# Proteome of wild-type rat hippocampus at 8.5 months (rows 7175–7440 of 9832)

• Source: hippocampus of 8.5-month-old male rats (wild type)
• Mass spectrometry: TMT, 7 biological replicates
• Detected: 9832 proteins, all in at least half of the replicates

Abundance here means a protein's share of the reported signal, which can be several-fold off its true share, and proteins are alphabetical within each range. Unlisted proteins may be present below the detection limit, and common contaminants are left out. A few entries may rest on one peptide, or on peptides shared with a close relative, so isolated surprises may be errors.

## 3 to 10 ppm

| gene | description |
| --- | --- |
| Ada | Adenosine deaminase |
| Adam15 | Disintegrin and metalloproteinase domain-containing protein 15 |
| Adgre1 | Adhesion G protein-coupled receptor E2 |
| Adgrg6 | Adhesion G-protein coupled receptor G6 |
| Adra2a | Alpha-2A adrenergic receptor |
| Agbl4 |  |
| Akr1c19 | Aldo-keto reductase family 1, member C19 |
| Aldh2 | Aldehyde dehydrogenase, mitochondrial |
| Angpt4 | Angiopoietin 4 |
| Apoc2 | Apolipoprotein C-II |
| Arf1 | ADP-ribosylation factor 1 |
| Arhgap20 | Rho GTPase-activating protein 20 |
| Arpp21 |  |
| Asf1a |  |
| Atraid | RGD1311605 protein |
| Aurkaip1 |  |
| Bbln | Bublin coiled coil protein |
| Bcl10 | B-cell lymphoma/leukemia 10 |
| Bet1 | BET1 homolog |
| Birc5 | Baculoviral IAP repeat-containing protein 5 |
| Bmpr1b | Serine/threonine-protein kinase receptor |
| Brd7 | Bromodomain containing 7 |
| Brinp3 | BMP/retinoic acid-inducible neural-specific protein 3 |
| C1d |  |
| C5 | Complement C5 |
| Cachd1 | VWFA and cache domain-containing protein 1 |
| Cacna1d | Voltage-dependent L-type calcium channel subunit alpha-1D |
| Cant1 | Soluble calcium-activated nucleotidase 1 |
| Cartpt | Cocaine- and amphetamine-regulated transcript protein |
| Ccdc175 | Coiled-coil domain-containing protein 175 |
| Ccdc73 | Coiled-coil domain containing 73 |
| Cd163 | Scavenger receptor cysteine-rich type 1 protein M130 |
| Cd63 | CD63 antigen |
| Cdh4 | Cadherin-4 |
| Cdk13 | Cyclin-dependent kinase 13 |
| Cep350 | Centrosomal protein 350 |
| Cep57 | Centrosomal protein of 57 kDa |
| Cfap90 | Cilia and flagella associated protein 90 |
| Cfi | Complement factor I |
| Cggbp1 | CGG triplet repeat binding protein 1 |
| Chrm2 | Muscarinic acetylcholine receptor M2 |
| Ciao2a |  |
| Colgalt1 |  |
| Cry1 | Cryptochrome-1 |
| Crybg3 | Crystallin beta-gamma domain containing 3 |
| Csnk1g2 | Casein kinase I isoform gamma-2 |
| Cuedc1 | CUE domain containing 1 |
| Cyp4f4 | Cytochrome P450 4F4 |
| Dbndd1 | Dysbindin domain-containing protein 1 |
| Dcun1d4 | Defective in cullin neddylation 1 domain containing 4 |
| Dgcr8 | Microprocessor complex subunit DGCR8 |
| Dhx16 |  |
| Dnaaf1 | Dynein axonemal assembly factor 1 |
| Dnah2 | Dynein axonemal heavy chain 2 |
| Dpf3 | Double PHD fingers 3 |
| Dpm3 | Dolichol-phosphate mannosyltransferase subunit 3 |
| Dusp9 | Dual specificity protein phosphatase |
| Dyrk3 |  |
| Ebag9 | Receptor-binding cancer antigen expressed on SiSo cells |
| Elovl2 | Very long chain fatty acid elongase 2 |
| Epb41l4a | Erythrocyte protein band 4.1-like 4a |
| Fam131a | Family with sequence similarity 131, member A |
| Fat1 | FAT atypical cadherin 1 |
| Fem1a | Protein fem-1 homolog A |
| Fgfr2 | Fibroblast growth factor receptor |
| Fhod1 | Formin homology 2 domain containing 1 |
| Fitm2 | Fat storage-inducing transmembrane protein 2 |
| Flcn | Folliculin |
| Frmpd1 | FERM and PDZ domain containing 1 |
| Gdpd2 | Glycerophosphodiester phosphodiesterase domain containing 2 |
| Glra2 | Glycine receptor, alpha 2 |
| Gmeb2 |  |
| Gorab | RAB6-interacting golgin |
| Gpat3 | Glycerol-3-phosphate acyltransferase 3 |
| Gpr17 | Uracil nucleotide/cysteinyl leukotriene receptor |
| Gpr22 | G-protein coupled receptor 22 |
| Gpx2 | Glutathione peroxidase |
| Gramd2b | GRAM domain-containing protein 2B |
| Gtf2e1 | General transcription factor IIE subunit 1 |
| Heatr1 | HEAT repeat-containing protein 1 |
| Helz2 | 3'-5' exoribonuclease HELZ2 |
| Herc3 | HECT and RLD domain containing E3 ubiquitin protein ligase 3 |
| Hmmr | Hyaluronan-mediated motility receptor |
| Hpf1 | Histone PARylation factor 1 |
| Hpgds | Hematopoietic prostaglandin D synthase |
| Icoslg | Inducible T-cell co-stimulator ligand |
| Iffo1 | Intermediate filament family orphan 1 |
| Ift172 | Intraflagellar transport protein 172 homolog |
| Ift80 | Intraflagellar transport protein 80 homolog |
| Igfals | Insulin-like growth factor-binding protein complex acid labile subunit |
| Igfbp4 | Insulin-like growth factor-binding protein 4 |
| Il17a | Interleukin 17A |
| Inip | SOSS complex subunit C |
| Inpp4b | Type II inositol 3,4-bisphosphate 4-phosphatase |
| Ints8 | Integrator complex subunit 8 |
| Itga3 |  |
| Kank3 | Ankyrin repeat domain 47 (Predicted) |
| Kat7 | Histone acetyltransferase KAT7 |
| Kcnma1 | Calcium-activated potassium channel subunit alpha-1 |
| Kctd1 | Potassium channel tetramerization domain containing 1 |
| Khdc4 | KH homology domain-containing protein 4 |
| Klhdc2 | Kelch domain-containing protein 2 |
| Klhl15 | Kelch-like protein 15 |
| Klra4 | Killer cell lectin-like receptor, subfamily A, member 4 |
| Lcp2 | Lymphocyte cytosolic protein 2 |
| Ldhd | Probable D-lactate dehydrogenase, mitochondrial |
| Lgsn | Lengsin |
| Lhx3 | LIM/homeobox protein Lhx3 |
| LOC102550797 |  |
| LOC498155 | Uncharacterized protein |
| LOC499219 | LRRG00121 |
| Lpl | Lipoprotein lipase |
| Lratd1 | Fam84a protein |
| Lrig1 | Leucine-rich repeats and immunoglobulin-like domains 1 |
| Lrtm2 | Leucine-rich repeats and transmembrane domains 2 |
| Lsm2 | LSM2 homolog, U6 small nuclear RNA and mRNA degradation associated |
| Lyar | Cell growth-regulating nucleolar protein |
| Man1a2 | alpha-1,2-Mannosidase |
| Map3k21 | Mitogen-activated protein kinase kinase kinase |
| Mcc | MCC regulator of WNT signaling pathway |
| Mcfd2 | Multiple coagulation factor deficiency protein 2 homolog |
| Mcm3ap | Germinal-center associated nuclear protein |
| Mcm9 | DNA helicase MCM9 |
| Mettl17 | Ribosome assembly protein METTL17, mitochondrial |
| Mnat1 |  |
| Mov10 | RNA helicase |
| Mt-nd4l | NADH-ubiquinone oxidoreductase chain 4L |
| Mthfd2l |  |
| Myo10 | Unconventional myosin-X |
| Naa20 | N-alpha-acetyltransferase 20 |
| Naaa | N-acylethanolamine-hydrolyzing acid amidase |
| Nalcn | Sodium leak channel NALCN |
| Nbr1 | Next to BRCA1 gene 1 protein |
| Ndst1 | Bifunctional heparan sulfate N-deacetylase/N-sulfotransferase 1 |
| Nedd9 | Enhancer of filamentation 1 |
| Nek4 | non-specific serine/threonine protein kinase |
| Nhlrc1 | E3 ubiquitin-protein ligase NHLRC1 |
| Nmi | N-myc (and STAT) interactor |
| Nudt8 |  |
| Odf2 | Outer dense fiber protein 2 |
| Ogfod2 |  |
| Olr1687 |  |
| Oprm1 | Mu-type opioid receptor |
| Paqr8 | Progestin and adipoQ receptor family member 8 |
| Patl1 | Protein PAT1 homolog 1 |
| Pcdha4 | Protocadherin alpha-4 |
| Pcdhb7 | Protocadherin beta 7 |
| Pced1a | PC-esterase domain containing 1A |
| Pcf11 | Pre-mRNA cleavage complex 2 protein Pcf11 |
| Pcsk6 | Proprotein convertase subtilisin/kexin type 6 |
| Pde9a | High affinity cGMP-specific 3',5'-cyclic phosphodiesterase 9A |
| Pdyn | Proenkephalin-B |
| Pdzd2 | PDZ domain containing 2 |
| Pf4 | Platelet factor 4 |
| Pgpep1 | Pyroglutamyl-peptidase 1 |
| Phf10 | PHD finger protein 10 |
| Pias1 |  |
| Pibf1 | Progesterone immunomodulatory binding factor 1 |
| Pigg | Phosphatidylinositol glycan anchor biosynthesis, class G |
| Plcd4 |  |
| Plcg2 | 1-phosphatidylinositol 4,5-bisphosphate phosphodiesterase gamma-2 |
| Plekhm3 | Pleckstrin homology domain containing M3 |
| Plxnb3 | Plexin-B3 |
| Pnoc | Prepronociceptin |
| Ppdpf | Pancreatic progenitor cell differentiation and proliferation factor |
| Ppp1r3e |  |
| Ppwd1 | Peptidylprolyl isomerase domain and WD repeat-containing protein 1 |
| Psmg3 | Proteasome assembly chaperone 3 |
| Ptpn7 | Tyrosine-protein phosphatase non-receptor type 7 |
| Pyurf | Protein preY, mitochondrial |
| R3hcc1l | R3H domain and coiled-coil containing 1-like |
| Rabepk | Rab9 effector protein with kelch motifs |
| Rad54l | DNA repair and recombination protein RAD54-like |
| Rbmx2 | RNA-binding motif protein, X-linked 2 |
| Rcc1l | RCC1-like G exchanging factor-like protein |
| Rcor3 | Rcor3 protein |
| Rell1 | RELT-like 1 |
| Rgmb | Repulsive guidance molecule BMP co-receptor b |
| Rhobtb2 | Rho-related BTB domain-containing protein 2 |
| Ric1 | Protein RIC1 homolog |
| Riok1 |  |
| Rnf157 | E3 ubiquitin ligase Rnf157 |
| Rnf39 | RING finger protein 39 |
| Rpap2 | RNA polymerase II subunit B1 CTD phosphatase Rpap2 |
| Rrad |  |
| Rrn3 | Rrn3 protein |
| Scgn | Secretagogin |
| Sema3e |  |
| Sema4f | Semaphorin-4F |
| Serpina4 | Serpin family A member 4 |
| Sfswap | Splicing factor, suppressor of white-apricot homolog |
| Sh3bp2 | SH3-domain binding protein 2 |
| Slc18a3 | Vesicular acetylcholine transporter |
| Slc25a26 | Mitochondrial S-adenosylmethionine carrier protein |
| Slc25a32 | Solute carrier family 25 member 32 |
| Slc25a33 | Solute carrier family 25 member 33 |
| Slc35g2 | Solute carrier family 35 member G2 |
| Slc39a9 | Zinc transporter ZIP9 |
| Slc41a1 | Solute carrier family 41 member |
| Slc7a6os | Probable RNA polymerase II nuclear localization protein SLC7A6OS |
| Snx21 |  |
| Soat1 | O-acyltransferase |
| Spag1 | Sperm-associated antigen 1 |
| Srebf2 | Sterol regulatory element-binding protein 2 |
| Srsf12 |  |
| Sspn | Sarcospan |
| Ssr2 | Translocon-associated protein subunit beta |
| St7l | Small ribosomal subunit protein eS6 |
| Stac2 | SH3 and cysteine-rich domain-containing protein 2 |
| Stk26 | non-specific serine/threonine protein kinase |
| Stom | Stomatin |
| Stx2 | Syntaxin-2 |
| Sumf1 | Formylglycine-generating enzyme |
| Svbp | Small vasohibin-binding protein |
| Tango6 | Transport and golgi organization 6 homolog |
| Tap1 | Antigen peptide transporter 1 |
| Tasor | Transcription activation suppressor |
| Tbc1d25 | TBC1 domain family member 25 |
| Tbkbp1 | TANK-binding kinase 1-binding protein 1 |
| Tekt2 | Tektin-2 |
| Tent4b | Terminal nucleotidyltransferase 4B |
| Tex30 |  |
| Tgfb2 | Transforming growth factor beta |
| Tgfbr3 | Transforming growth factor beta receptor type 3 |
| Thada | tRNA (32-2'-O)-methyltransferase regulator THADA |
| Thap11 | THAP domain-containing protein 11 |
| Thbs1 |  |
| Tlk1 | Tousled-like kinase 1 |
| Tmem101 | Transmembrane protein 101 |
| Tmem147 | BOS complex subunit TMEM147 |
| Tmem179 | Transmembrane protein 179 |
| Tmem258b | Dolichyl-diphosphooligosaccharide-protein glycosyltransferase subunit TMEM258 |
| Tmem266 | Transmembrane protein 266 |
| Tmem38b | Trimeric intracellular cation channel type B |
| Tns2 | Tensin 2 |
| Tom1l1 | Target of myb1 like 1 membrane trafficking protein |
| Tpcn1 | Two pore calcium channel protein 1 |
| Tpte2 | Transmembrane phosphoinositide 3-phosphatase and tensin homolog 2 |
| Trim62 | E3 ubiquitin-protein ligase TRIM62 |
| Trit1 | tRNA dimethylallyltransferase |
| Trps1 | Zinc finger transcription factor Trps1 |
| Tspan8 | Tetraspanin |
| Tssc4 | U5 small nuclear ribonucleoprotein TSSC4 |
| Ttc30b |  |
| Tti1 | TELO2-interacting protein 1 homolog |
| Ttll7 | Tubulin tyrosine ligase like 7 |
| Tubgcp5 | Gamma-tubulin complex component |
| Ugcg | Ceramide glucosyltransferase |
| Urb2 | URB2 ribosome biogenesis homolog |
| Uxs1 | UDP-glucuronic acid decarboxylase 1 |
| Vamp5 | Vesicle-associated membrane protein 5 |
| Vkorc1 | Vitamin K epoxide reductase complex subunit 1 |
| Wipf1 | WAS/WASL-interacting protein family member 1 |
| Wscd1 | Sialate:O-sulfotransferase 1 |
| Xkr6 | XK-related protein 6 |
| Ybx3 | Y box binding protein 3 |
| Yipf6 | Protein YIPF6 |
| Zbtb7a | Zinc finger and BTB domain-containing protein 7A |
| Zc3h13 | Zinc finger CCCH type containing 13 |
| Zcchc17 |  |
| Zfp512b | Zinc finger protein 512B |
| Zfp536 | Zinc finger protein 536 |
| Zfp622 | Cytoplasmic 60S subunit biogenesis factor ZNF622 |
| Zfx | Zinc finger protein X-linked |
| Zmym5 | Zinc finger MYM-type containing 5 |
| Zmynd11 | Zinc finger, MYND-type containing 11 |